# Glycine max LOC100812398 – Triosephosphate isomerase, chloroplastic

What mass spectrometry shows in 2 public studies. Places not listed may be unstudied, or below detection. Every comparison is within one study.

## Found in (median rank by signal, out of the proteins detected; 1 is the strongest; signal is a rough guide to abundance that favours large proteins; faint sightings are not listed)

- leaf (Glycine max with Tetranychus urticae) | no. 260 of 840 (1 study)
- leaf | no. 2000 of 4000 (2 studies, 340 to 3700)

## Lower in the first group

- Tetranychus urticae infestation (21 days) vs not infested — leaves of soybean plants (Glycine max) — 1.8-fold (n=3)